== PSMA3 – Proteasome subunit alpha type, Felis catus ==

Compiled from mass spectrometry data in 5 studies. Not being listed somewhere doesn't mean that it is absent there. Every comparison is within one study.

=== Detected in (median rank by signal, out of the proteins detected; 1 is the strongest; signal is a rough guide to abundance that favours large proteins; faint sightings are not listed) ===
- brain — #500 of 1300 (1 study)
- oocytes — #880 of 3200 (1 study)
- renal cortex — #830 of 2600 (1 study)
- blood serum — #910 of 1600 (1 study)
- skeletal muscle — #1100 of 2100 (1 study)
- renal medulla — #1400 of 2400 (1 study)
- connective tissue — #1200 of 1800 (1 study)